**Intercellular adhesion molecule 4 (Icam4) in Mus musculus**

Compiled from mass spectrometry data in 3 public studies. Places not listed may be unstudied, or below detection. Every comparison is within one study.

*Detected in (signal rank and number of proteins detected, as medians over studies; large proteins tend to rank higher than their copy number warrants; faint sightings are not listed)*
* spleen	no. 5700 of 8300 (2 studies, 5200 to 6100)

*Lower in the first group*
* adenine-induced chronic kidney disease vs control diet, both vehicle-treated, in tibial bone marrow of adult male C57BL/6JCrl mice: 2.3× (n=5)
* 4 weeks vs 1 week of age, in spleen of C57BL/6J mice: 3.5× (n=10)